**Hordeum vulgare Acetolactate synthase (A0A287UMN5)**

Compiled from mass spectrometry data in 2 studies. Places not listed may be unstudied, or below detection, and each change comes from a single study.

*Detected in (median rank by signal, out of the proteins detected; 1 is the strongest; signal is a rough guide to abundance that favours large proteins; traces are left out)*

* shoot: rank 570 of 1800 (1 study)
* root tip: rank 960 of 3900 (1 study)
* root: rank 890 of 1900 (1 study)

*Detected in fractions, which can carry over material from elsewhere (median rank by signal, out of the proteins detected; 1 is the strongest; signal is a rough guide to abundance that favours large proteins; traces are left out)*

* root tip, chromosomes: rank 880 of 3400 (1 study)
* root tip, chromosome-depleted fraction: rank 1200 of 4200 (1 study)

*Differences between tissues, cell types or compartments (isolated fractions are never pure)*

* shoot vs root, untreated, in Hordeum vulgare: 2.1x higher (n=3)